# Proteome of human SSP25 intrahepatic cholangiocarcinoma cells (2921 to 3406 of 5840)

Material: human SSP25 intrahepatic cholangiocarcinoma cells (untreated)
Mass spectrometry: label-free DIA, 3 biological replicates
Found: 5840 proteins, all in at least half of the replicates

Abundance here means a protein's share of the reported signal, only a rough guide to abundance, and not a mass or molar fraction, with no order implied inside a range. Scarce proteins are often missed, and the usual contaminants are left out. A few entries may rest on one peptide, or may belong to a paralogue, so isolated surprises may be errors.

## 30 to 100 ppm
gene_name,accession,name
AAAS,Q9NRG9,Aladin
AAGAB,Q6PD74,Alpha- and gamma-adaptin-binding protein p34
AAR2,Q9Y312,Protein AAR2 homolog
AARSD1,Q9BTE6,Alanyl-tRNA editing protein Aarsd1
ABHD11,Q8NFV4,sn-1-specific diacylglycerol lipase ABHD11
ABRAXAS2,Q15018,BRISC complex subunit Abraxas 2
ACAA2,P42765,"3-ketoacyl-CoA thiolase, mitochondrial"
ACOX1,Q15067,Peroxisomal acyl-coenzyme A oxidase 1
ACOX3,O15254,Peroxisomal acyl-coenzyme A oxidase 3
ACSS1,Q9NUB1,"Acetyl-coenzyme A synthetase 2-like, mitochondrial"
ADD3,Q9UEY8,Gamma-adducin
AFG2A,Q8NB90,ATPase family gene 2 protein homolog A
AGK,Q53H12,"Acylglycerol kinase, mitochondrial"
AGL,P35573,Glycogen debranching enzyme
AGPAT1,Q99943,1-acyl-sn-glycerol-3-phosphate acyltransferase alpha
AIRIM,Q9NX04,AFG2-interacting ribosome maturation factor
AKT3,Q9Y243,RAC-gamma serine/threonine-protein kinase
ALAD,P13716,Delta-aminolevulinic acid dehydratase
ALDH4A1,P30038,"Delta-1-pyrroline-5-carboxylate dehydrogenase, mitochondrial"
ALG5,Q9Y673,Dolichyl-phosphate beta-glucosyltransferase
AMIGO2,Q86SJ2,Amphoterin-induced protein 2
AMPD2,Q01433,AMP deaminase 2
ANKRD13A,Q8IZ07,Ankyrin repeat domain-containing protein 13A
ANKZF1,Q9H8Y5,tRNA endonuclease ANKZF1
ANP32E,Q9BTT0,Acidic leucine-rich nuclear phosphoprotein 32 family member E
AP1G1,O43747,AP-1 complex subunit gamma-1
APIP,Q96GX9,Methylthioribulose-1-phosphate dehydratase
ARHGAP21,Q5T5U3,Rho GTPase-activating protein 21
ARHGEF10,O15013,Rho guanine nucleotide exchange factor 10
ARL6IP4,Q66PJ3,ADP-ribosylation factor-like protein 6-interacting protein 4
ARMC8,Q8IUR7,Armadillo repeat-containing protein 8
ASNS,P08243,Asparagine synthetase [glutamine-hydrolyzing]
ASPSCR1,Q9BZE9,Tether containing UBX domain for GLUT4
ATP5PB,P24539,"ATP synthase peripheral stalk subunit b, mitochondrial"
ATP5PF,P18859,"ATP synthase peripheral stalk subunit F6, mitochondrial"
AUP1,Q9Y679,Lipid droplet-regulating VLDL assembly factor AUP1
BCAR1,A0A2R8Y6M6,Breast cancer anti-estrogen resistance protein 1
BCAR1,P56945,Breast cancer anti-estrogen resistance protein 1
BCAT2,O15382,"Branched-chain-amino-acid aminotransferase, mitochondrial"
BCLAF1,Q9NYF8,Bcl-2-associated transcription factor 1
BET1,O15155,BET1 homolog
BIN3,Q9NQY0,Bridging integrator 3
BIRC2,Q13490,Baculoviral IAP repeat-containing protein 2
BNIP1,Q12981,Vesicle transport protein SEC20
BPNT2,Q9NX62,"Golgi-resident adenosine 3',5'-bisphosphate 3'-phosphatase"
BUD31,P41223,Protein BUD31 homolog
BZW1,Q7L1Q6,eIF5-mimic protein 2
C11orf68,Q9H3H3,UPF0696 protein C11orf68
C19orf25,Q9UFG5,UPF0449 protein C19orf25
C3,P01024,Complement C3
CARNMT1,Q8N4J0,Carnosine N-methyltransferase
CARS2,Q9HA77,"Probable cysteine--tRNA ligase, mitochondrial"
CASP1,P29466,Caspase-1
CBFB,Q13951,Core-binding factor subunit beta
CBR4,Q8N4T8,3-oxoacyl-[acyl-carrier-protein] reductase
CBX1,P83916,Chromobox protein homolog 1
CBX5,P45973,Chromobox protein homolog 5
CCDC124,Q96CT7,Coiled-coil domain-containing protein 124
CCDC126,Q96EE4,Coiled-coil domain-containing protein 126
CCDC93,Q567U6,Coiled-coil domain-containing protein 93
CDC20,Q12834,Cell division cycle protein 20 homolog
CDC27,P30260,Cell division cycle protein 27 homolog
CDC42BPB,Q9Y5S2,Serine/threonine-protein kinase MRCK beta
CDC42EP1,Q00587,Cdc42 effector protein 1
CDC42EP4,Q9H3Q1,Cdc42 effector protein 4
CDC73,Q6P1J9,Parafibromin
CDCA8,Q53HL2,Borealin
CDK11B,P21127,Cyclin-dependent kinase 11B
CDK6,Q00534,Cyclin-dependent kinase 6
CEMIP2,Q9UHN6,Cell surface hyaluronidase CEMIP2
CENPF,P49454,Centromere protein F
CENPO,Q9BU64,Centromere protein O
CEP43,O95684,Centrosomal protein 43
CFLAR,O15519,CASP8 and FADD-like apoptosis regulator
CGAS,Q8N884,Cyclic GMP-AMP synthase
CHCHD1,Q96BP2,Small ribosomal subunit protein mS37
CHD1L,Q86WJ1,Chromodomain-helicase-DNA-binding protein 1-like
CHMP2A,O43633,Charged multivesicular body protein 2a
CHTF18,Q8WVB6,Chromosome transmission fidelity protein 18 homolog
CHURC1,Q8WUH1,Protein Churchill
CLASP2,E7ERI8,CLIP-associating protein 2
CLCN7,P51798,H(+)/Cl(-) exchange transporter 7
CLGN,O14967,Calmegin
CLPTM1L,Q96KA5,Lipid scramblase CLPTM1L
CMC1,Q7Z7K0,COX assembly mitochondrial protein homolog
CNGA3,Q16281,Cyclic nucleotide-gated channel alpha-3
CNP,P09543,"2',3'-cyclic-nucleotide 3'-phosphodiesterase"
COASY,Q13057,Bifunctional coenzyme A synthase
COPS6,Q7L5N1,COP9 signalosome complex subunit 6
CORO7-PAM16,A0A0A6YYL4,Coronin
CREB1,P16220,Cyclic AMP-responsive element-binding protein 1
CRLF3,Q8IUI8,Cytokine receptor-like factor 3
CSF1,P09603,Macrophage colony-stimulating factor 1
CSNK1D,P48730,Casein kinase I isoform delta
CTSS,P25774,Cathepsin S
CTTNBP2NL,Q9P2B4,CTTNBP2 N-terminal-like protein
CUL4A,Q13619,Cullin-4A
CUL4B,Q13620,Cullin-4B
CUL5,Q93034,Cullin-5
CWC22,Q9HCG8,Pre-mRNA-splicing factor CWC22 homolog
CZIB,Q9NWV4,CXXC motif containing zinc binding protein
DAB2,P98082,Disabled homolog 2
DAB2IP,Q5VWQ8,Disabled homolog 2-interacting protein
DAGLB,Q8NCG7,Diacylglycerol lipase-beta
DALRD3,Q5D0E6,DALR anticodon-binding domain-containing protein 3
DAP3,P51398,Small ribosomal subunit protein mS29
DCPS,Q96C86,m7GpppX diphosphatase
DCTN6,O00399,Dynactin subunit 6
DDX49,Q9Y6V7,Probable ATP-dependent RNA helicase DDX49
DDX56,Q9NY93,Probable ATP-dependent RNA helicase DDX56
DGCR8,Q8WYQ5,Microprocessor complex subunit DGCR8
DHODH,Q02127,"Dihydroorotate dehydrogenase (quinone), mitochondrial"
DHPS,P49366,Deoxyhypusine synthase
DHRS4,Q9BTZ2,Dehydrogenase/reductase SDR family member 4
DHRS7B,Q6IAN0,Dehydrogenase/reductase SDR family member 7B
DHX29,Q7Z478,ATP-dependent RNA helicase DHX29
DHX38,Q92620,Pre-mRNA-splicing factor ATP-dependent RNA helicase PRP16
DIDO1,Q9BTC0,Death-inducer obliterator 1
DIS3L2,Q8IYB7,DIS3-like exonuclease 2
DNAJC30,Q96LL9,"DnaJ homolog subfamily C member 30, mitochondrial"
DOCK5,Q9H7D0,Dedicator of cytokinesis protein 5
DPF2,Q92785,Zinc finger protein ubi-d4
DPYD,Q12882,Dihydropyrimidine dehydrogenase [NADP(+)]
DSG2,Q14126,Desmoglein-2
DST,A0A7P0T890,Dystonin
DUS3L,Q96G46,tRNA-dihydrouridine(47) synthase [NAD(P)(+)]-like
DYNLT1,P63172,Dynein light chain Tctex-type 1
ECHDC1,Q9NTX5,Ethylmalonyl-CoA decarboxylase
EHBP1,Q8NDI1,EH domain-binding protein 1
EIF3H,O15372,Eukaryotic translation initiation factor 3 subunit H
EIF4E,P06730,Eukaryotic translation initiation factor 4E
EMC10,Q5UCC4,ER membrane protein complex subunit 10
EMC2,Q15006,ER membrane protein complex subunit 2
ENOPH1,Q9UHY7,Enolase-phosphatase E1
EPB41,P11171,Protein 4.1
EPHA2,P29317,Ephrin type-A receptor 2
ETV6,P41212,Transcription factor ETV6
EXOC4,Q96A65,Exocyst complex component 4
F3,P13726,Tissue factor
F8A1,P23610,40-kDa huntingtin-associated protein
FAHD1,Q6P587,"Oxaloacetate tautomerase FAHD1, mitochondrial"
FAM120B,Q96EK7,Constitutive coactivator of peroxisome proliferator-activated receptor gamma
FAM177A1,Q8N128,Protein FAM177A1
FAR1,Q8WVX9,Fatty acyl-CoA reductase 1
FBXO11,Q86XK2,F-box only protein 11
FBXO3,Q9UK99,F-box only protein 3
FERMT3,Q86UX7,Fermitin family homolog 3
FHIP2A,Q5W0V3,FHF complex subunit HOOK interacting protein 2A
FKBP5,Q13451,Peptidyl-prolyl cis-trans isomerase FKBP5
FNDC3B,Q53EP0,Fibronectin type III domain-containing protein 3B
FOXG1,P55316,Forkhead box protein G1
FTH1,P02794,Ferritin heavy chain
FUS,P35637,RNA-binding protein FUS
GABARAP/GABARAPL1,O95166,Gamma-aminobutyric acid receptor-associated protein
GALNS,P34059,N-acetylgalactosamine-6-sulfatase
GCAT,O75600,"2-amino-3-ketobutyrate coenzyme A ligase, mitochondrial"
GFUS,Q13630,GDP-L-fucose synthase
GLA,P06280,Alpha-galactosidase A
GLRX,P35754,Glutaredoxin-1
GMDS,O60547,"GDP-mannose 4,6 dehydratase"
GMFB,P60983,Glia maturation factor beta
GMNN,O75496,Geminin
GNPDA2,Q8TDQ7,Glucosamine-6-phosphate deaminase 2
GOLPH3,Q9H4A6,Golgi phosphoprotein 3
GOLT1B,Q9Y3E0,Vesicle transport protein GOT1B
GOT1,P17174,"Aspartate aminotransferase, cytoplasmic"
GPHN,Q9NQX3,Gephyrin
GPSM1,A0A0A0MSK4,G-protein-signaling modulator 1
GREM2,Q9H772,Gremlin-2
GRWD1,Q9BQ67,Glutamate-rich WD repeat-containing protein 1
GSTM4,Q03013,Glutathione S-transferase Mu 4
GTF2F1,P35269,General transcription factor IIF subunit 1
GTPBP10,A4D1E9,GTP-binding protein 10
GUF1,Q8N442,"Translation factor GUF1, mitochondrial"
H0YIV9,H0YIV9,"Glutamyl-tRNA(Gln) amidotransferase subunit C, mitochondrial"
HACD2,Q6Y1H2,Very-long-chain (3R)-3-hydroxyacyl-CoA dehydratase 2
HACL1,Q9UJ83,2-hydroxyacyl-CoA lyase 1
HAUS4,Q9H6D7,HAUS augmin-like complex subunit 4
HDDC2,Q7Z4H3,5'-deoxynucleotidase HDDC2
HDHD3,Q9BSH5,Haloacid dehalogenase-like hydrolase domain-containing protein 3
HEATR5A,Q86XA9,HEAT repeat-containing protein 5A
HECTD3,Q5T447,E3 ubiquitin-protein ligase HECTD3
HERC4,Q5GLZ8,Probable E3 ubiquitin-protein ligase HERC4
HIGD2A,Q9BW72,"HIG1 domain family member 2A, mitochondrial"
HIRIP3,Q9BW71,HIRA-interacting protein 3
HMGCS1,Q01581,"Hydroxymethylglutaryl-CoA synthase, cytoplasmic"
HOMER3,Q9NSC5,Homer protein homolog 3
IBA57,Q5T440,"Iron-sulfur cluster assembly factor IBA57, mitochondrial"
IFRD1,O00458,Interferon-related developmental regulator 1
IFT25,Q9Y547,Intraflagellar transport protein 25 homolog
IL18,Q14116,Interleukin-18
ING4,Q9UNL4,Inhibitor of growth protein 4
IQGAP3,Q86VI3,Ras GTPase-activating-like protein IQGAP3
IRF2BP1,Q8IU81,Interferon regulatory factor 2-binding protein 1
IRF2BPL,Q9H1B7,Probable E3 ubiquitin-protein ligase IRF2BPL
ISCA2,Q86U28,"Iron-sulfur cluster assembly 2 homolog, mitochondrial"
ITPA,Q9BY32,Inosine triphosphate pyrophosphatase
IVD,P26440,"Isovaleryl-CoA dehydrogenase, mitochondrial"
KDM5C,P41229,Lysine-specific demethylase 5C
KEAP1,Q14145,Kelch-like ECH-associated protein 1
KIAA1143,Q96AT1,Uncharacterized protein KIAA1143
KIF14,Q15058,Kinesin-like protein KIF14
KIF1B,O60333,Kinesin-like protein KIF1B
KIF21A,Q7Z4S6,Kinesin-like protein KIF21A
KIFC3,Q9BVG8,Kinesin-like protein KIFC3
LAMTOR2,Q9Y2Q5,Ragulator complex protein LAMTOR2
LANCL1,O43813,Glutathione S-transferase LANCL1
LIMD1,Q9UGP4,LIM domain-containing protein 1
LIMS1,P48059,LIM and senescent cell antigen-like-containing domain protein 1
LNPEP,Q9UIQ6,Leucyl-cystinyl aminopeptidase
LRCH4,O75427,Leucine-rich repeat and calponin homology domain-containing protein 4
LRP10,Q7Z4F1,Low-density lipoprotein receptor-related protein 10
LRRC4B,Q9NT99,Leucine-rich repeat-containing protein 4B
LRRC8E,Q6NSJ5,Volume-regulated anion channel subunit LRRC8E
LRWD1,Q9UFC0,Leucine-rich repeat and WD repeat-containing protein 1
LSM1,O15116,U6 snRNA-associated Sm-like protein LSm1
LSM14B,Q9BX40,Protein LSM14 homolog B
LSM5,Q9Y4Y9,U6 snRNA-associated Sm-like protein LSm5
MAP2K2,P36507,Dual specificity mitogen-activated protein kinase kinase 2
MAPK3,P27361,Mitogen-activated protein kinase 3
MAPK7,Q13164,Mitogen-activated protein kinase 7
MASTL,Q96GX5,Serine/threonine-protein kinase greatwall
MCAM,P43121,Cell surface glycoprotein MUC18
MCMBP,Q9BTE3,Mini-chromosome maintenance complex-binding protein
MCRIP1,C9JLW8,Mapk-regulated corepressor-interacting protein 1
ME2,P23368,"NAD-dependent malic enzyme, mitochondrial"
MEAK7,Q6P9B6,MTOR-associated protein MEAK7
MELK,Q14680,Maternal embryonic leucine zipper kinase
MEN1,O00255,Menin
MET,P08581,Hepatocyte growth factor receptor
MGAT1,P26572,"Alpha-1,3-mannosyl-glycoprotein 2-beta-N-acetylglucosaminyltransferase"
MGME1,Q9BQP7,Mitochondrial genome maintenance exonuclease 1
MIX23,Q4VC31,Protein MIX23
MKRN2,Q9H000,E3 ubiquitin-protein ligase makorin-2
MLLT1,Q03111,Protein ENL
MMP28,Q9H239,Matrix metalloproteinase-28
MMS19,Q96T76,MMS19 nucleotide excision repair protein homolog
MNT,Q99583,Max-binding protein MNT
MOB2,Q70IA6,MOB kinase activator 2
MON2,Q7Z3U7,Protein MON2 homolog
MPRIP,Q6WCQ1,Myosin phosphatase Rho-interacting protein
MRGBP,Q9NV56,MRG/MORF4L-binding protein
MRPL12,P52815,Large ribosomal subunit protein bL12m
MRPL16,Q9NX20,Large ribosomal subunit protein uL16m
MRPL46,Q9H2W6,Large ribosomal subunit protein mL46
MRPL48,Q96GC5,Large ribosomal subunit protein mL48
MRPS9,P82933,Small ribosomal subunit protein uS9m
MSH3,P20585,DNA mismatch repair protein Msh3
MTA1,Q13330,Metastasis-associated protein MTA1
MTFR1L,Q9H019,Mitochondrial fission regulator 1-like
MYO5B,Q9ULV0,Unconventional myosin-Vb
MYO9B,Q13459,Unconventional myosin-IXb
NAA25,Q14CX7,"N-alpha-acetyltransferase 25, NatB auxiliary subunit"
NAXE,Q8NCW5,NAD(P)H-hydrate epimerase
NBEAL2,Q6ZNJ1,Neurobeachin-like protein 2
NCAPD3,P42695,Condensin-2 complex subunit D3
NCOR2,Q9Y618,Nuclear receptor corepressor 2
NDC1,Q9BTX1,Nucleoporin NDC1
NDUFA2,O43678,NADH dehydrogenase [ubiquinone] 1 alpha subcomplex subunit 2
NDUFA8,P51970,NADH dehydrogenase [ubiquinone] 1 alpha subcomplex subunit 8
NDUFB11,Q9NX14,"NADH dehydrogenase [ubiquinone] 1 beta subcomplex subunit 11, mitochondrial"
NEMF,O60524,Ribosome quality control complex subunit NEMF
NFIB,A0A1B0GU97,Nuclear factor 1
NFU1,Q9UMS0,"NFU1 iron-sulfur cluster scaffold homolog, mitochondrial"
NKIRAS1,Q9NYS0,NF-kappa-B inhibitor-interacting Ras-like protein 1
NME1,P15531,Nucleoside diphosphate kinase A
NMI,Q13287,N-myc-interactor
NMRAL1,Q9HBL8,NmrA-like family domain-containing protein 1
NOL10,Q9BSC4,Nucleolar protein 10
NOP9,Q86U38,Nucleolar protein 9
NRCAM,Q92823,Neuronal cell adhesion molecule
NSD3,Q9BZ95,Histone-lysine N-methyltransferase NSD3
NSMCE1,Q8WV22,Non-structural maintenance of chromosomes element 1 homolog
NSMCE4A,Q9NXX6,Non-structural maintenance of chromosomes element 4 homolog A
NSUN4,Q96CB9,5-cytosine rRNA methyltransferase NSUN4
NUCB1,Q02818,Nucleobindin-1
NUDC,Q9Y266,Nuclear migration protein nudC
NUDT3,O95989,Diphosphoinositol polyphosphate phosphohydrolase 1
NUP54,Q7Z3B4,Nucleoporin p54
ORC1,Q13415,Origin recognition complex subunit 1
OSBPL5,Q9H0X9,Oxysterol-binding protein-related protein 5
OSGEP,Q9NPF4,tRNA N6-adenosine threonylcarbamoyltransferase
PACS1,Q6VY07,Phosphofurin acidic cluster sorting protein 1
PAF1,Q8N7H5,RNA polymerase II-associated factor 1 homolog
PANK4,Q9NVE7,4'-phosphopantetheine phosphatase
PARN,O95453,Poly(A)-specific ribonuclease PARN
PAXX,Q9BUH6,Protein PAXX
PBRM1,Q86U86,Protein polybromo-1
PC,P11498,"Pyruvate carboxylase, mitochondrial"
PCID2,Q5JVF3,PCI domain-containing protein 2
PCNT,O95613,Pericentrin
PDCD2L,Q9BRP1,Programmed cell death protein 2-like
PDCD4,Q53EL6,Programmed cell death protein 4
PDE4DIP,Q5VU43,Myomegalin
PDF,Q9HBH1,"Peptide deformylase, mitochondrial"
PEPD,P12955,Xaa-Pro dipeptidase
PFDN4,Q9NQP4,Prefoldin subunit 4
PFDN5,Q99471,Prefoldin subunit 5
PGP,A6NDG6,Glycerol-3-phosphate phosphatase
PGS1,Q32NB8,"CDP-diacylglycerol--glycerol-3-phosphate 3-phosphatidyltransferase, mitochondrial"
PHLDA1,Q8WV24,Pleckstrin homology-like domain family A member 1
PHLDB1,Q86UU1,Pleckstrin homology-like domain family B member 1
PIAS2,O75928,E3 SUMO-protein ligase PIAS2
PIGT,A0A1W2PP53,GPI transamidase component PIG-T
PIK3C2A,O00443,Phosphatidylinositol 4-phosphate 3-kinase C2 domain-containing subunit alpha
PLBD2,Q8NHP8,Putative phospholipase B-like 2
PNPT1,Q8TCS8,"Polyribonucleotide nucleotidyltransferase 1, mitochondrial"
POFUT2,Q9Y2G5,GDP-fucose protein O-fucosyltransferase 2
POLA1,P09884,DNA polymerase alpha catalytic subunit
POLD3,Q15054,DNA polymerase delta subunit 3
POLR2C,P19387,DNA-directed RNA polymerase II subunit RPB3
POLR2G,P62487,DNA-directed RNA polymerase II subunit RPB7
POLR2H,P52434,"DNA-directed RNA polymerases I, II, and III subunit RPABC3"
POLR2L,P62875,"DNA-directed RNA polymerases I, II, and III subunit RPABC5"
POM121,Q96HA1,Nuclear envelope pore membrane protein POM 121
POM121C,A8CG34,Nuclear envelope pore membrane protein POM 121C
PPFIA1,Q13136,Liprin-alpha-1
PPFIBP1,Q86W92,Liprin-beta-1
PPHLN1,F8W6A0,Periphilin-1
PPP1R10,Q96QC0,Serine/threonine-protein phosphatase 1 regulatory subunit 10
PPP1R8,Q12972,Nuclear inhibitor of protein phosphatase 1
PPP2R5C,Q13362,Serine/threonine-protein phosphatase 2A 56 kDa regulatory subunit gamma isoform
PPP6R3,Q5H9R7,Serine/threonine-protein phosphatase 6 regulatory subunit 3
PRCC,Q92733,Proline-rich protein PRCC
PRKRA,O75569,Interferon-inducible double-stranded RNA-dependent protein kinase activator A
PSPH,P78330,Phosphoserine phosphatase
PTBP3,O95758,Polypyrimidine tract-binding protein 3
PTP4A2,Q12974,Protein tyrosine phosphatase type IVA 2
PVR,P15151,Poliovirus receptor
PXN,A0A1B0GTU4,Paxillin
PYGL,P06737,"Glycogen phosphorylase, liver form"
PYGM,P11217,"Glycogen phosphorylase, muscle form"
QTRT2,Q9H974,Queuine tRNA-ribosyltransferase accessory subunit 2
RAB11FIP1,Q6WKZ4,Rab11 family-interacting protein 1
RAB3B,P20337,Ras-related protein Rab-3B
RABEPK,Q7Z6M1,Rab9 effector protein with kelch motifs
RAD18,Q9NS91,E3 ubiquitin-protein ligase RAD18
RAD23A,P54725,UV excision repair protein RAD23 homolog A
RAD51C,O43502,DNA repair protein RAD51 homolog 3
RALA,P11233,Ras-related protein Ral-A
RANBP10,Q6VN20,Ran-binding protein 10
RAP2C,Q9Y3L5,Ras-related protein Rap-2c
RBM15B,Q8NDT2,Putative RNA-binding protein 15B
RBM25,P49756,RNA-binding protein 25
RBM27,Q9P2N5,RNA-binding protein 27
RBM47,A0AV96,RNA-binding protein 47
RBX1,P62877,E3 ubiquitin-protein ligase RBX1
RCC1L,Q96I51,RCC1-like G exchanging factor-like protein
RCOR1,Q9UKL0,REST corepressor 1
RDH14,Q9HBH5,Retinol dehydrogenase 14
REEP4,Q9H6H4,Receptor expression-enhancing protein 4
RFC3,P40938,Replication factor C subunit 3
RILPL1,Q5EBL4,RILP-like protein 1
RIOK1,Q9BRS2,Serine/threonine-protein kinase RIO1
RIOX2,Q8IUF8,Ribosomal oxygenase 2
RIPK1,Q13546,Receptor-interacting serine/threonine-protein kinase 1
RIT1,Q92963,GTP-binding protein Rit1
RMND1,Q9NWS8,Required for meiotic nuclear division protein 1 homolog
RNASEH2A,O75792,Ribonuclease H2 subunit A
RNASEH2C,Q8TDP1,Ribonuclease H2 subunit C
RNF2,Q99496,E3 ubiquitin-protein ligase RING2
RNF40,O75150,E3 ubiquitin-protein ligase BRE1B
ROBO1,Q9Y6N7,Roundabout homolog 1
ROCK2,O75116,Rho-associated protein kinase 2
RPF2,Q9H7B2,Ribosome production factor 2 homolog
RPIA,P49247,Ribose-5-phosphate isomerase
RPS6KA4,O75676,Ribosomal protein S6 kinase alpha-4
RPTOR,Q8N122,Regulatory-associated protein of mTOR
RRAS2,P62070,Ras-related protein R-Ras2
RRP8,O43159,Ribosomal RNA-processing protein 8
RSF1,Q96T23,Remodeling and spacing factor 1
RSL24D1,Q9UHA3,Probable ribosome biogenesis protein RLP24
RSRC2,Q7L4I2,Arginine/serine-rich coiled-coil protein 2
RTF1,Q92541,RNA polymerase-associated protein RTF1 homolog
RTF2,Q9BY42,Replication termination factor 2
RUFY1,Q96T51,RUN and FYVE domain-containing protein 1
S100A16,Q96FQ6,Protein S100-A16
SACM1L,Q9NTJ5,Phosphatidylinositol-3-phosphatase SAC1
SBF1,O95248,Myotubularin-related protein 5
SCARB1,Q8WTV0,Scavenger receptor class B member 1
SDF4,Q9BRK5,45 kDa calcium-binding protein
SDSL,Q96GA7,Serine dehydratase-like
SEH1L,Q96EE3,Nucleoporin SEH1
SELENON,Q9NZV5,Selenoprotein N
SEPTIN3,Q9UH03,Neuronal-specific septin-3
SERPINB5,P36952,Serpin B5
SERPINB9,P50453,Serpin B9
SF3A2,Q15428,Splicing factor 3A subunit 2
SF3B6,Q9Y3B4,Splicing factor 3B subunit 6
SH3BGRL,O75368,Adapter SH3BGRL
SLAIN2,Q9P270,SLAIN motif-containing protein 2
SLC35B2,Q8TB61,Adenosine 3'-phospho 5'-phosphosulfate transporter 1
SLC38A2,Q96QD8,Sodium-coupled neutral amino acid symporter 2
SMARCB1,Q12824,SWI/SNF-related matrix-associated actin-dependent regulator of chromatin subfamily B member 1
SMARCD2,Q92925,SWI/SNF-related matrix-associated actin-dependent regulator of chromatin subfamily D member 2
SMNDC1,O75940,Survival of motor neuron-related-splicing factor 30
SNAPIN,O95295,SNARE-associated protein Snapin
SNRNP40,Q96DI7,U5 small nuclear ribonucleoprotein 40 kDa protein
SNRPA1,P09661,U2 small nuclear ribonucleoprotein A'
SNX12,Q9UMY4,Sorting nexin-12
SP3,Q02447,Transcription factor Sp3
SPAG5,Q96R06,Sperm-associated antigen 5
SPART,Q8N0X7,Spartin
SPATS2,Q86XZ4,Spermatogenesis-associated serine-rich protein 2
SPATS2L,Q9NUQ6,SPATS2-like protein
SPC24,K7ESQ2,Kinetochore protein Spc24
SPCS1,A0A5F9YFS9,Microsomal signal peptidase 12 kDa subunit
SPCS3,P61009,Signal peptidase complex subunit 3
SPG21,Q9NZD8,Maspardin
SREK1,A0A087WY03,Splicing regulatory glutamine/lysine-rich protein 1
SRPK2,P78362,SRSF protein kinase 2
SRSF5,Q13243,Serine/arginine-rich splicing factor 5
SRSF6,Q13247,Serine/arginine-rich splicing factor 6
STK26,Q9P289,Serine/threonine-protein kinase 26
STK3,Q13188,Serine/threonine-protein kinase 3
STRN4,Q9NRL3,Striatin-4
STXBP5,Q5T5C0,Syntaxin-binding protein 5
SULT1A3/SULT1A4,P0DMM9,Sulfotransferase 1A3
SUMO1,P63165,Small ubiquitin-related modifier 1
SYDE1,Q6ZW31,Rho GTPase-activating protein SYDE1
TACC1,O75410,Transforming acidic coiled-coil-containing protein 1
TAF6L,Q9Y6J9,TAF6-like RNA polymerase II p300/CBP-associated factor-associated factor 65 kDa subunit 6L
TAF8,Q7Z7C8,Transcription initiation factor TFIID subunit 8
TARBP1,Q13395,tRNA (guanosine(18)-2'-O)-methyltransferase TARBP1
TCAF1,Q9Y4C2,TRPM8 channel-associated factor 1
TCF20,Q9UGU0,Transcription factor 20
TDP2,O95551,Tyrosyl-DNA phosphodiesterase 2
TELO2,Q9Y4R8,Telomere length regulation protein TEL2 homolog
TENT5A,Q96IP4,Terminal nucleotidyltransferase 5A
TFCP2,Q12800,Alpha-globin transcription factor CP2
TGFB2,P61812,Transforming growth factor beta-2 proprotein
TGS1,Q96RS0,Trimethylguanosine synthase
TJP2,Q9UDY2,Tight junction protein 2
TMA16,Q96EY4,Translation machinery-associated protein 16
TMED7,Q9Y3B3,Transmembrane emp24 domain-containing protein 7
TMEM126A,Q9H061,Transmembrane protein 126A
TMEM129,A0AVI4,E3 ubiquitin-protein ligase TM129
TMTC3,Q6ZXV5,Protein O-mannosyl-transferase TMTC3
TNS2,Q63HR2,Tensin-2
TOR4A,Q9NXH8,Torsin-4A
TRABD,Q9H4I3,TraB domain-containing protein
TRIM32,Q13049,E3 ubiquitin-protein ligase TRIM32
TRIP12,A0A6Q8PHK0,E3 ubiquitin-protein ligase TRIP12
TRIP4,Q15650,Activating signal cointegrator 1
TRMT10C,Q7L0Y3,tRNA methyltransferase 10 homolog C
TRMT1L,Q7Z2T5,tRNA (guanine(27)-N(2))-dimethyltransferase
TRMT2A,Q8IZ69,tRNA (uracil-5-)-methyltransferase homolog A
TRMT61A,Q96FX7,tRNA (adenine(58)-N(1))-methyltransferase catalytic subunit TRMT61A
TSFM,P43897,"Elongation factor Ts, mitochondrial"
TSSK3,Q96PN8,Testis-specific serine/threonine-protein kinase 3
TTYH3,Q9C0H2,Protein tweety homolog 3
TUBG1,P23258,Tubulin gamma-1 chain
UBAC2,Q8NBM4,Ubiquitin-associated domain-containing protein 2
UBASH3B,Q8TF42,Ubiquitin-associated and SH3 domain-containing protein B
UBE2C,O00762,Ubiquitin-conjugating enzyme E2 C
UBE2G2,P60604,Ubiquitin-conjugating enzyme E2 G2
UBE2S,Q16763,Ubiquitin-conjugating enzyme E2 S
UBE3A,Q05086,Ubiquitin-protein ligase E3A
UBXN6,Q9BZV1,UBX domain-containing protein 6
UCHL3,P15374,Ubiquitin carboxyl-terminal hydrolase isozyme L3
USP24,Q9UPU5,Ubiquitin carboxyl-terminal hydrolase 24
UTP14A,Q9BVJ6,U3 small nucleolar RNA-associated protein 14 homolog A
VASN,Q6EMK4,Vasorin
VPS11,Q9H270,Vacuolar protein sorting-associated protein 11 homolog
VPS16,Q9H269,Vacuolar protein sorting-associated protein 16 homolog
VPS28,Q9UK41,Vacuolar protein sorting-associated protein 28 homolog
VPS37B,Q9H9H4,Vacuolar protein sorting-associated protein 37B
WARS2,Q9UGM6,"Tryptophan--tRNA ligase, mitochondrial"
WDR6,Q9NNW5,tRNA (34-2'-O)-methyltransferase regulator WDR6
WDR73,Q6P4I2,Integrator complex assembly factor WDR73
WIPF1,O43516,WAS/WASL-interacting protein family member 1
WIPI2,Q9Y4P8,WD repeat domain phosphoinositide-interacting protein 2
WIZ,A0A669KAV7,Protein Wiz
WRNIP1,Q96S55,ATPase WRNIP1
WTAP,Q15007,Pre-mRNA-splicing regulator WTAP
XPO5,Q9HAV4,Exportin-5
XYLT2,Q9H1B5,Xylosyltransferase 2
YKT6,O15498,Synaptobrevin homolog YKT6
ZBTB8OS,Q8IWT0,Protein archease
ZC3H14,Q6PJT7,Zinc finger CCCH domain-containing protein 14
ZC3H7A,Q8IWR0,Zinc finger CCCH domain-containing protein 7A
ZC3HC1,Q86WB0,Zinc finger C3HC-type protein 1
ZDHHC5,Q9C0B5,Palmitoyltransferase ZDHHC5
ZMPSTE24,O75844,CAAX prenyl protease 1 homolog
ZMYM1,Q5SVZ6,Zinc finger MYM-type protein 1
ZNG1B/ZNG1A,Q8IUF1,Zinc-regulated GTPase metalloprotein activator 1B